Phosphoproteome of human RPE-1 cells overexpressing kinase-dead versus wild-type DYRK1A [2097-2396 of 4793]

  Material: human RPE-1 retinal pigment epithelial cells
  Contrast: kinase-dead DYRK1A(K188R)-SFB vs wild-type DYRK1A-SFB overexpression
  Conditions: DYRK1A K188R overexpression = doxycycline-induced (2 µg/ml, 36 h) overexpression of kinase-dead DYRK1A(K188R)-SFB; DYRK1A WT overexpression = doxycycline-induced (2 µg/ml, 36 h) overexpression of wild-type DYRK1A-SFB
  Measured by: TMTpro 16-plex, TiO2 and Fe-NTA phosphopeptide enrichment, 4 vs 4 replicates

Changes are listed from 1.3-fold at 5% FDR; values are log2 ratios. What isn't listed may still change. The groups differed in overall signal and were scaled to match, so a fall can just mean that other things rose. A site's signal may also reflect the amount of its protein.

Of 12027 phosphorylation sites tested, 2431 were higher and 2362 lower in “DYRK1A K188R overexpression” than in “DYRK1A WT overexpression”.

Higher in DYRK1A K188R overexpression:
symbol	residue	accession	protein name	log2 fold change	same direction in
TUBA1B	S439	P68363	Tubulin alpha-1B chain	+1.0	4/4
PRR11	S242	Q96HE9	Proline-rich protein 11	+1.0	4/4
MPZL1	S210	O95297	Myelin protein zero-like protein 1	+1.0	4/4
UBE2E1	T28	P51965	Ubiquitin-conjugating enzyme E2 E1	+1.0	4/4
RANBP2	S128	P49792	E3 SUMO-protein ligase RanBP2	+1.0	4/4
VRK3	S59	Q8IV63	Inactive serine/threonine-protein kinase VRK3	+1.0	4/4
PRKAB1	S40	Q9Y478	5'-AMP-activated protein kinase subunit beta-1	+1.0	4/4
MAPK1IP1L	S15	Q8NDC0	MAPK-interacting and spindle-stabilizing protein-like	+1.0	4/4
KLC2	S615	Q9H0B6	Kinesin light chain 2	+1.0	4/4
CCDC85A	S369	Q96PX6	Coiled-coil domain-containing protein 85A	+1.0	4/4
KIF23	T738	Q02241	Kinesin-like protein	+1.0	4/4
PIP4K2B	S17	P78356	Phosphatidylinositol 5-phosphate 4-kinase type-2 beta	+1.0	4/4
WBP11	S181	Q9Y2W2	WW domain-binding protein 11	+1.0	4/4
DCP1B	S511	Q8IZD4	mRNA-decapping enzyme 1B	+1.0	4/4
MAP7D3	S461	Q8IWC1	MAP7 domain-containing protein 3	+1.0	4/4
DPYSL2	S518	Q16555	Dihydropyrimidinase-related protein 2	+1.0	4/4
FOSL2	S120	P15408	Fos-related antigen 2	+1.0	4/4
GIGYF1	S157	O75420	GRB10-interacting GYF protein 1	+1.0	4/4
TJAP1	S491	Q5JTD0	Tight junction-associated protein 1	+1.0	4/4
TICRR	S292	Q7Z2Z1	Treslin	+1.0	4/4
INO80E	T90	Q8NBZ0	INO80 complex subunit E	+1.0	4/4
ERCC6L	S14	Q2NKX8	DNA excision repair protein ERCC-6-like	+1.0	4/4
RAI1	S1122	Q7Z5J4	Retinoic acid-induced protein 1	+1.0	4/4
STK17B	S10	O94768	Serine/threonine-protein kinase 17B	+1.0	4/4
SYNE2	T6365	Q8WXH0	Nesprin-2	+1.0	4/4
SHCBP1	S275	Q8NEM2	SHC SH2 domain-binding protein 1	+1.0	4/4
EPB41	S85	P11171	Protein 4.1	+1.0	4/4
LASP1	S151	Q14847	LIM and SH3 domain protein 1	+1.0	4/4
COPRS	S66	Q9NQ92	Coordinator of PRMT5 and differentiation stimulator	+1.0	4/4
SNAPC4	S599	Q5SXM2	snRNA-activating protein complex subunit 4	+1.0	4/4
IMPDH2	S122	P12268	Inosine-5'-monophosphate dehydrogenase 2	+1.0	4/4
DLC1	S517	Q96QB1	Rho GTPase-activating protein 7	+1.0	4/4
MCM2	S139	P49736	DNA replication licensing factor MCM2	+1.0	4/4
XKR5	S622	Q6UX68	XK-related protein 5	+1.0	4/4
RNF169	S427	Q8NCN4	E3 ubiquitin-protein ligase RNF169	+1.0	4/4
MAP7D1	T21	Q3KQU3	MAP7 domain-containing protein 1	+1.0	4/4
CDC16	T581	Q13042	Cell division cycle protein 16 homolog	+1.0	4/4
NPAT	S207	Q14207	Protein NPAT	+1.0	4/4
KMT2B	S2270	Q9UMN6	Histone-lysine N-methyltransferase 2B	+1.0	4/4
HIRIP3	S555	Q9BW71	HIRA-interacting protein 3	+1.0	4/4
ZCCHC8	T492	Q6NZY4	Zinc finger CCHC domain-containing protein 8	+1.0	4/4
MRTFB	S921	Q9ULH7	Myocardin-related transcription factor B	+1.0	4/4
SMARCA4	S1452	P51532	SWI/SNF-related matrix-associated actin-dependent regulator of chromatin subfamily A member 4	+1.0	4/4
PDS5A	S1305	Q29RF7	Sister chromatid cohesion protein PDS5 homolog A	+1.0	4/4
ARHGAP21	S1099	Q5T5U3	Rho GTPase-activating protein 21	+1.0	4/4
HNRNPA0	S188	Q13151	Heterogeneous nuclear ribonucleoprotein A0	+1.0	4/4
PDS5B	T1381	Q9NTI5	Sister chromatid cohesion protein PDS5 homolog B	+1.0	4/4
ZCCHC8	T485	Q6NZY4	Zinc finger CCHC domain-containing protein 8	+1.0	4/4
PPHLN1	S167	Q8NEY8	Periphilin-1	+1.0	4/4
AEBP2	S24	Q6ZN18	Zinc finger protein AEBP2	+1.0	4/4
TRMT44	S78	Q8IYL2	Probable tRNA (uracil-O(2)-)-methyltransferase	+1.0	4/4
SMC2	S60	O95347	Structural maintenance of chromosomes protein 2	+1.0	4/4
SGTA	S301	O43765	Small glutamine-rich tetratricopeptide repeat-containing protein alpha	+1.0	4/4
SMAP2	S219	Q8WU79	Stromal membrane-associated protein 2	+1.0	4/4
TLE1	T312	Q04724	Transducin-like enhancer protein 1	+1.0	4/4
PCM1	S1283	Q15154	Pericentriolar material 1 protein	+1.0	4/4
PPP1R15A	S143	O75807	Protein phosphatase 1 regulatory subunit 15A	+1.0	4/4
MED1	S1207	Q15648	Mediator of RNA polymerase II transcription subunit 1	+1.0	4/4
AHNAK2	S5707	Q8IVF2	Protein AHNAK2	+1.0	4/4
INSYN2B	S17	A6NMK8	Protein INSYN2B	+1.0	4/4
FAN1	S197	Q9Y2M0	Fanconi-associated nuclease 1	+1.0	4/4
KIF14	S1292	Q15058	Kinesin-like protein KIF14	+1.0	4/4
RBL1	T332	P28749	Retinoblastoma-like protein 1	+1.0	4/4
LMNB1	S393	P20700	Lamin-B1	+1.0	4/4
DDX20	S714	Q9UHI6	Probable ATP-dependent RNA helicase DDX20	+1.0	4/4
SNIP1	S128	Q8TAD8	Smad nuclear-interacting protein 1	+1.0	4/4
CCNL2	S330	Q96S94	Cyclin-L2	+1.0	4/4
MAP7D1	S834	Q3KQU3	MAP7 domain-containing protein 1	+1.0	4/4
MAP1B	T1282	P46821	Microtubule-associated protein 1B	+1.0	4/4
ZCCHC8	S427	Q6NZY4	Zinc finger CCHC domain-containing protein 8	+1.0	4/4
TAF15	S180	Q92804	TATA-binding protein-associated factor 2N	+1.0	4/4
C10orf32-ASMT	S45	A0A0B4J1R7	UPF0693 protein C10orf32	+1.0	4/4
ZFAND3	S129	Q9H8U3	AN1-type zinc finger protein 3	+1.0	4/4
DDX21	S71	Q9NR30	Nucleolar RNA helicase 2	+1.0	4/4
CLIP2	S292	Q9UDT6	CAP-Gly domain-containing linker protein 2	+1.0	4/4
TOP3A	S972	Q13472	DNA topoisomerase 3-alpha	+1.0	4/4
DBNL	S272	Q9UJU6	Drebrin-like protein	+1.0	4/4
ZNF827	S207	Q17R98	Zinc finger protein 827	+1.0	4/4
TRERF1	S145	Q96PN7	Transcriptional-regulating factor 1	+1.0	4/4
RRP12	S1049	Q5JTH9	RRP12-like protein	+1.0	4/4
DEK	S306	P35659	Protein DEK	+1.0	4/4
HDAC2	S4	Q92769	Histone deacetylase 2	+1.0	4/4
GPAT3	S68	Q53EU6	Glycerol-3-phosphate acyltransferase 3	+1.0	4/4
ATRIP	S224	Q8WXE1	ATR-interacting protein	+1.0	4/4
MAP1A	S1675	P78559	Microtubule-associated protein 1A	+1.0	4/4
ERBIN	S857	Q96RT1	Erbin	+1.0	4/4
PSME4	S1121	Q14997	Proteasome activator complex subunit 4	+1.0	4/4
POM121	S2	Q96HA1	Nuclear envelope pore membrane protein POM 121	+1.0	4/4
SORBS3	S395	O60504	Vinexin	+1.0	4/4
CEP170	S1522	Q5SW79	Centrosomal protein of 170 kDa	+1.0	4/4
ZNF185	T447	O15231	Zinc finger protein 185	+1.0	4/4
LIN9	S65	Q5TKA1	Protein lin-9 homolog	+1.0	4/4
DLG5	S1000	Q8TDM6	Disks large homolog 5	+1.0	4/4
NUP98	T1022	P52948	Nuclear pore complex protein Nup98-Nup96	+1.0	4/4
PPM1G	S201	O15355	Protein phosphatase 1G	+1.0	4/4
HDAC7	S109	Q8WUI4	Histone deacetylase	+1.0	4/4
ANAPC5	S221	Q9UJX4	Anaphase-promoting complex subunit 5	+1.0	4/4
HEBP2	S181	Q9Y5Z4	Heme-binding protein 2	+1.0	4/4
KLF3	S78	P57682	Krueppel-like factor 3	+1.0	4/4
PXN	S106	P49023	Paxillin	+1.0	4/4
AHNAK	S5321	Q09666	Neuroblast differentiation-associated protein AHNAK	+1.0	4/4
CEP170	S1270	Q5SW79	Centrosomal protein of 170 kDa	+1.0	4/4
SMARCA5	S116	O60264	SWI/SNF-related matrix-associated actin-dependent regulator of chromatin subfamily A member 5	+1.0	4/4
HCFC1	S666	P51610	Host cell factor 1	+1.0	4/4
BAG3	S269	O95817	BAG family molecular chaperone regulator 3	+1.0	4/4
RIC8A	Y435	Q9NPQ8	Chaperone Ric-8A	+1.0	4/4
EXOSC2	S124	Q13868	Exosome complex component RRP4	+1.0	4/4
TACC2	S2390	O95359	Transforming acidic coiled-coil-containing protein 2	+1.0	4/4
CCDC71	S208	Q8IV32	Coiled-coil domain-containing protein 71	+1.0	4/4
MAGI3	S659	Q5TCQ9	Membrane-associated guanylate kinase, WW and PDZ domain-containing protein 3	+1.0	4/4
KAT6B	S1048	Q8WYB5	Histone acetyltransferase KAT6B	+1.0	4/4
MMRN1	S597	Q13201	Multimerin-1	+1.0	4/4
CNTN3	S130 and/or S133	Q9P232	Contactin-3	+1.0	4/4
SIN3A	S10	Q96ST3	Paired amphipathic helix protein Sin3a	+1.0	4/4
FOSL2	S230	P15408	Fos-related antigen 2	+1.0	4/4
ASPH	S29	Q12797	Aspartyl/asparaginyl beta-hydroxylase	+1.0	4/4
GRB10	S104	Q13322	Growth factor receptor-bound protein 10	+1.0	4/4
PBRM1	S131	Q86U86	Protein polybromo-1	+1.0	4/4
BLOC1S5	S103	Q8TDH9	Biogenesis of lysosome-related organelles complex 1 subunit 5	+1.0	4/4
ARAP3	S1444	Q8WWN8	Arf-GAP with Rho-GAP domain, ANK repeat and PH domain-containing protein 3	+1.0	4/4
MYBL2	T505	P10244	Myb-related protein B	+1.0	4/4
HSPA12A	S23	O43301	Heat shock 70 kDa protein 12A	+1.0	4/4
ZNF445	S169	A0A087X0J9	Zinc finger protein 445	+1.0	4/4
RB1	S37	P06400	Retinoblastoma-associated protein	+1.0	4/4
ARL6IP6	T19	Q8N6S5	ADP-ribosylation factor-like protein 6-interacting protein 6	+1.0	4/4
SETX	S956	Q7Z333	Probable helicase senataxin	+1.0	4/4
LIMD1	S268	Q9UGP4	LIM domain-containing protein 1	+1.0	4/4
HTATSF1	S445	O43719	17S U2 SnRNP complex component HTATSF1	+1.0	4/4
BAZ1B	S1468	Q9UIG0	Tyrosine-protein kinase BAZ1B	+1.0	4/4
BCL2L13	S420	Q9BXK5	Bcl-2-like protein 13	+1.0	4/4
TRIT1	S455	Q9H3H1	tRNA dimethylallyltransferase, mitochondrial	+1.0	4/4
HMGN3	S93	Q15651	High mobility group nucleosome-binding domain-containing protein 3	+1.0	4/4
GLI3	S980	P10071	Transcriptional activator GLI3	+1.0	4/4
FLNC	S2623	Q14315	Filamin-C	+1.0	4/4
CAST	S133	P20810	Calpastatin	+0.9	4/4
ZBTB21	S422	Q9ULJ3	Zinc finger and BTB domain-containing protein 21	+0.9	4/4
PCBP1	S173	Q15365	Poly(rC)-binding protein 1	+0.9	4/4
HIRIP3	T84	Q9BW71	HIRA-interacting protein 3	+0.9	4/4
RPL30	S10	P62888	Large ribosomal subunit protein eL30	+0.9	4/4
HIRIP3	S196	Q9BW71	HIRA-interacting protein 3	+0.9	4/4
SSX2IP	S312	Q9Y2D8	Afadin- and alpha-actinin-binding protein	+0.9	4/4
NEK1	S881	Q96PY6	Serine/threonine-protein kinase Nek1	+0.9	4/4
ETAA1	S553	Q9NY74	Ewing's tumor-associated antigen 1	+0.9	4/4
C19orf47	S124	Q8N9M1	Uncharacterized protein C19orf47	+0.9	4/4
EP300	S12	Q09472	Histone acetyltransferase p300	+0.9	4/4
ZNF462	S1747	Q96JM2	Zinc finger protein 462	+0.9	4/4
PACS1	T46	Q6VY07	Phosphofurin acidic cluster sorting protein 1	+0.9	4/4
DROSHA	S807	Q9NRR4	Ribonuclease 3	+0.9	4/4
RABGEF1	S390	Q9UJ41	Rab5 GDP/GTP exchange factor	+0.9	4/4
RBBP6	S1179	Q7Z6E9	E3 ubiquitin-protein ligase RBBP6	+0.9	4/4

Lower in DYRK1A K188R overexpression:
gene name	residue	accession	protein name	log2 fold change	same direction in
GYS1	S645	P13807	Glycogen [starch] synthase, muscle	-0.8	4/4
PPP1R12A	S601	O14974	Protein phosphatase 1 regulatory subunit 12A	-0.8	4/4
BTN2A2	S522	Q8WVV5	Butyrophilin subfamily 2 member A2	-0.8	4/4
SPTBN1	S2102	Q01082	Spectrin beta chain, non-erythrocytic 1	-0.8	4/4
TLN1	T2009	Q9Y490	Talin-1	-0.8	4/4
XBP1	S47	P17861	X-box-binding protein 1	-0.8	4/4
SNTB1	S87	Q13884	Beta-1-syntrophin	-0.8	4/4
SRRM2	S2694	Q9UQ35	Serine/arginine repetitive matrix protein 2	-0.8	4/4
PRAG1	S745	Q86YV5	Inactive tyrosine-protein kinase PRAG1	-0.8	4/4
HLA-A	S356	P04439	HLA class I histocompatibility antigen, A alpha chain	-0.8	4/4
NFIL3	S301	Q16649	Nuclear factor interleukin-3-regulated protein	-0.8	4/4
TXLNG	S97	Q9NUQ3	Gamma-taxilin	-0.8	4/4
PDHA1	S232	P08559	Pyruvate dehydrogenase E1 component subunit alpha, somatic form, mitochondrial	-0.8	4/4
SPINDOC	S55	Q9BUA3	Spindlin interactor and repressor of chromatin-binding protein	-0.8	4/4
RBPMS	S14	Q93062	RNA-binding protein with multiple splicing	-0.8	4/4
MCM3AP	S1926	O60318	Germinal-center associated nuclear protein	-0.8	4/4
JMY	S713	Q8N9B5	Junction-mediating and -regulatory protein	-0.8	4/4
RNF130	S341	Q86XS8	E3 ubiquitin-protein ligase RNF130	-0.8	4/4
CCDC167	S42	Q9P0B6	Coiled-coil domain-containing protein 167	-0.8	4/4
PWP1	S50	Q13610	Periodic tryptophan protein 1 homolog	-0.8	4/4
ZC3HAV1	S275	Q7Z2W4	Zinc finger CCCH-type antiviral protein 1	-0.8	4/4
SURF6	S206	O75683	Surfeit locus protein 6	-0.8	4/4
BLTP1	S2603	Q2LD37	Bridge-like lipid transfer protein family member 1	-0.8	4/4
SOGA3	S128	H3BRB8	Protein SOGA3	-0.8	4/4
NCOA7	S211	Q8NI08	Nuclear receptor coactivator 7	-0.8	4/4
CAVIN2	S27	O95810	Caveolae-associated protein 2	-0.8	4/4
DSG2	S700	Q14126	Desmoglein-2	-0.8	4/4
RAB12	S25	Q6IQ22	Ras-related protein Rab-12	-0.8	4/4
SOS1	S582	Q07889	Son of sevenless homolog 1	-0.8	4/4
PARD3B	S292	A0A087WZG6	Partitioning defective 3 homolog B	-0.8	4/4
ACO1	S711	P21399	Cytoplasmic aconitate hydratase	-0.8	4/4
ABLIM3	S372	O94929	Actin-binding LIM protein 3	-0.8	4/4
MET	S966	P08581	Hepatocyte growth factor receptor	-0.8	4/4
CTNND1	S864	O60716	Catenin delta-1	-0.8	4/4
MAP7D1	T97	Q3KQU3	MAP7 domain-containing protein 1	-0.8	4/4
CTTNBP2NL	S481	Q9P2B4	CTTNBP2 N-terminal-like protein	-0.8	4/4
RANBP10	S369	A0A0D9SEU5	Ran-binding protein 10	-0.8	4/4
PI4K2A	S462	Q9BTU6	Phosphatidylinositol 4-kinase type 2-alpha	-0.8	4/4
SERINC1	S364	Q9NRX5	Serine incorporator 1	-0.8	4/4
RB1CC1	S644	Q8TDY2	RB1-inducible coiled-coil protein 1	-0.8	4/4
TEX2	S266	Q8IWB9	Testis-expressed protein 2	-0.8	4/4
DOCK7	S440	Q96N67	Dedicator of cytokinesis protein 7	-0.8	4/4
ATXN2L	S111	Q8WWM7	Ataxin-2-like protein	-0.8	4/4
HMOX2	S2	P30519	Heme oxygenase 2	-0.8	4/4
CIC	T1613	Q96RK0	Protein capicua homolog	-0.8	4/4
ANKHD1	T1599	Q8IWZ3	Ankyrin repeat and KH domain-containing protein 1	-0.8	4/4
ELMSAN1	S700	A0A0A0MSU2	ELM2 and SANT domain-containing protein 1	-0.8	4/4
IRS2	S608	Q9Y4H2	Insulin receptor substrate 2	-0.8	4/4
PDLIM4	S112	P50479	PDZ and LIM domain protein 4	-0.8	4/4
AKAP8L	T467	Q9ULX6	A-kinase anchor protein 8-like	-0.8	4/4
PKP2	S878	Q99959	Plakophilin-2	-0.8	4/4
PTPDC1	T323 and/or T329	A2A3K4	Protein tyrosine phosphatase domain-containing protein 1	-0.8	4/4
TMEM183A	S183	Q8IXX5	Transmembrane protein 183A	-0.8	4/4
TJAP1	S320	Q5JTD0	Tight junction-associated protein 1	-0.8	4/4
PDLIM5	S309	Q96HC4	PDZ and LIM domain protein 5	-0.8	4/4
NUP98	S612	P52948	Nuclear pore complex protein Nup98-Nup96	-0.8	4/4
TTC7A	S182	Q9ULT0	Tetratricopeptide repeat protein 7A	-0.8	4/4
NHSL3	S529	Q9P206	NHS-like protein 3	-0.8	4/4
FYTTD1	S16	Q96QD9	UAP56-interacting factor	-0.8	4/4
NOL6	S283	Q9H6R4	Nucleolar protein 6	-0.8	4/4
EML3	S889	Q32P44	Echinoderm microtubule-associated protein-like 3	-0.8	4/4
PAFAH1B2	S64	P68402	Platelet-activating factor acetylhydrolase IB subunit alpha2	-0.8	4/4
SIPA1L3	S1364	O60292	Signal-induced proliferation-associated 1-like protein 3	-0.8	4/4
MLLT4	S205	A8MQ02	Afadin	-0.8	4/4
TP53BP1	S1460	Q12888	TP53-binding protein 1	-0.8	4/4
MIB1	S416	Q86YT6	E3 ubiquitin-protein ligase MIB1	-0.8	4/4
ARVCF	T872	O00192	Armadillo repeat protein deleted in velo-cardio-facial syndrome	-0.8	4/4
RETREG3	S258	Q86VR2	Reticulophagy regulator 3	-0.8	4/4
SCRIB	S421	A0A0G2JMS7	Protein scribble homolog	-0.8	4/4
IKBKE	S664	Q14164	Inhibitor of nuclear factor kappa-B kinase subunit epsilon	-0.8	4/4
PPFIBP1	T1005	Q86W92	Liprin-beta-1	-0.8	4/4
LMNA	S390	P02545	Prelamin-A/C	-0.8	4/4
TAX1BP1	S666	Q86VP1	Tax1-binding protein 1	-0.8	4/4
PRUNE2	S2211	Q8WUY3	Protein prune homolog 2	-0.8	4/4
AKAP12	S698	Q02952	A-kinase anchor protein 12	-0.8	4/4
CIC	S1405	Q96RK0	Protein capicua homolog	-0.8	4/4
HERC1	S2738	Q15751	Probable E3 ubiquitin-protein ligase HERC1	-0.8	4/4
SLIRP	S68	Q9GZT3	SRA stem-loop-interacting RNA-binding protein, mitochondrial	-0.8	4/4
EPHA2	S570	P29317	Ephrin type-A receptor 2	-0.8	4/4
AKAP12	S1328	Q02952	A-kinase anchor protein 12	-0.8	4/4
ACTN1	T825	P12814	Alpha-actinin-1	-0.8	4/4
FAT1	S4473	Q14517	Protocadherin Fat 1	-0.8	4/4
MTMR14	S624	Q8NCE2	Phosphatidylinositol-3,5-bisphosphate 3-phosphatase MTMR14	-0.8	4/4
KAZN	T333	Q674X7	Kazrin	-0.8	4/4
SRRM2	S1542	Q9UQ35	Serine/arginine repetitive matrix protein 2	-0.8	4/4
SNRNP70	S226	P08621	U1 small nuclear ribonucleoprotein 70 kDa	-0.8	4/4
DDX6	S462	P26196	Probable ATP-dependent RNA helicase DDX6	-0.8	4/4
ABCC1	S918	P33527	Multidrug resistance-associated protein 1	-0.8	4/4
PARP4	S1227	Q9UKK3	Protein mono-ADP-ribosyltransferase PARP4	-0.8	4/4
TOMM70	S91	O94826	Mitochondrial import receptor subunit TOM70	-0.8	4/4
P4HB	S88	P07237	Protein disulfide-isomerase	-0.8	4/4
RREB1	S244	A0A087X055	Ras-responsive element-binding protein 1	-0.8	4/4
IGF2BP2	S164	Q9Y6M1	Insulin-like growth factor 2 mRNA-binding protein 2	-0.8	4/4
CSTF3	S691	Q12996	Cleavage stimulation factor subunit 3	-0.8	4/4
MTTP	T783 and/or T787 and/or T788	P55157	Microsomal triglyceride transfer protein large subunit	-0.8	4/4
DENND2A	S309	Q9ULE3	DENN domain-containing protein 2A	-0.8	4/4
AKAP12	S696	Q02952	A-kinase anchor protein 12	-0.8	4/4
ACACA	S29	Q13085	Acetyl-CoA carboxylase 1	-0.8	4/4
CSDE1	T761	O75534	Cold shock domain-containing protein E1	-0.8	4/4
SPECC1L	S171	Q69YQ0	Cytospin-A	-0.8	4/4
FYN	S21	P06241	Tyrosine-protein kinase Fyn	-0.8	4/4
RBMX	S175	P38159	RNA-binding motif protein, X chromosome	-0.8	4/4
NPM1	S242	P06748	Nucleophosmin	-0.8	4/4
SLC9A1	S785	P19634	Sodium/hydrogen exchanger 1	-0.8	4/4
MAP3K1	S292	Q13233	Mitogen-activated protein kinase kinase kinase 1	-0.8	4/4
RUSC2	S1368	Q8N2Y8	AP-4 complex accessory subunit RUSC2	-0.8	4/4
RRAS2	S186	P62070	Ras-related protein R-Ras2	-0.8	4/4
LMO7	S1018	Q8WWI1	LIM domain only protein 7	-0.8	4/4
ABCC1	S915	P33527	Multidrug resistance-associated protein 1	-0.8	4/4
TNKS1BP1	S1158	Q9C0C2	182 kDa tankyrase-1-binding protein	-0.8	4/4
C1orf2	S11	Q96AD8	Protein FAM189B	-0.8	4/4
OSTF1	S213	Q92882	Osteoclast-stimulating factor 1	-0.8	4/4
GPRC5C	T423	Q9NQ84	G-protein coupled receptor family C group 5 member C	-0.8	4/4
PARD3B	T59	A0A087WZG6	Partitioning defective 3 homolog B	-0.8	4/4
MET	S988	P08581	Hepatocyte growth factor receptor	-0.8	4/4
LUZP1	S659	Q86V48	Leucine zipper protein 1	-0.8	4/4
BCR	S1264	P11274	Breakpoint cluster region protein	-0.8	4/4
TGFB1I1	S403	O43294	Transforming growth factor beta-1-induced transcript 1 protein	-0.8	4/4
TSC1	S505	Q92574	Hamartin	-0.8	4/4
SERINC1	T352	Q9NRX5	Serine incorporator 1	-0.8	4/4
SRRM2	S778	Q9UQ35	Serine/arginine repetitive matrix protein 2	-0.8	4/4
SH3BP1	T626	Q9Y3L3	SH3 domain-binding protein 1	-0.8	4/4
CUX1	S584	Q13948	Protein CASP	-0.8	4/4
GLIS2	S54	Q9BZE0	Zinc finger protein GLIS2	-0.8	4/4
SYNPO	S754	Q8N3V7	Synaptopodin	-0.8	4/4
FNBP4	S464	Q8N3X1	Formin-binding protein 4	-0.8	4/4
PELP1	S734	Q8IZL8	Proline-, glutamic acid- and leucine-rich protein 1	-0.8	4/4
SLC39A10	T540	Q9ULF5	Zinc transporter ZIP10	-0.8	4/4
EIF4G2	T508	P78344	Eukaryotic translation initiation factor 4 gamma 2	-0.8	4/4
NFIX	S280	Q14938	Nuclear factor 1	-0.8	4/4
STX7	S45	O15400	Syntaxin-7	-0.8	4/4
PCYT1A	S329	P49585	Choline-phosphate cytidylyltransferase A	-0.8	4/4
WDR3	S241	Q9UNX4	WD repeat-containing protein 3	-0.8	4/4
KXD1	T168	Q9BQD3	KxDL motif-containing protein 1	-0.8	4/4
MRPS16	T130	Q9Y3D3	Small ribosomal subunit protein bS16m	-0.8	4/4
LARP1	Y633	Q6PKG0	La-related protein 1	-0.8	4/4
PCNX1	T137	Q96RV3	Pecanex-like protein 1	-0.8	4/4
HLA-A	S352	P04439	HLA class I histocompatibility antigen, A alpha chain	-0.8	4/4
ABCC1	S916	P33527	Multidrug resistance-associated protein 1	-0.8	4/4
PTPN13	S1033	Q12923	Tyrosine-protein phosphatase non-receptor type 13	-0.8	4/4
KRT8	S475	P05787	Keratin, type II cytoskeletal 8	-0.8	4/4
SHROOM3	S910	Q8TF72	Protein Shroom3	-0.8	4/4
GSK3B	S389	P49841	Glycogen synthase kinase-3 beta	-0.8	4/4
FASN	S207	P49327	Fatty acid synthase	-0.8	4/4
ASCC3	S2193	Q8N3C0	Activating signal cointegrator 1 complex subunit 3	-0.8	4/4
SIN3A	S1112	Q96ST3	Paired amphipathic helix protein Sin3a	-0.8	4/4
BRAT1	S742	Q6PJG6	Integrator complex assembly factor BRAT1	-0.8	4/4
ABCC4	T646	O15439	Multidrug resistance-associated protein 4	-0.8	4/4
CDC5L	T411	Q99459	Cell division cycle 5-like protein	-0.8	4/4
MAP1B	S1276	P46821	Microtubule-associated protein 1B	-0.8	4/4